## slc25a25b (Solute carrier family 25 member 25), Danio rerio

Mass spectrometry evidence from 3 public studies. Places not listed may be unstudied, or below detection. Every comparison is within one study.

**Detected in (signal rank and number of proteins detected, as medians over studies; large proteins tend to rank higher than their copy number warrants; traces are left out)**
brain: rank 370 of 800 (1 study)
retina: rank 740 of 1300 (1 study)
PAC2 cells: rank 1700 of 6400 (1 study)

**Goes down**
zebrafish PAC2 embryonic cell line cultured cells | day 28 (late stationary phase) vs day 4 (early exponential phase) | 1.7-fold (n=3)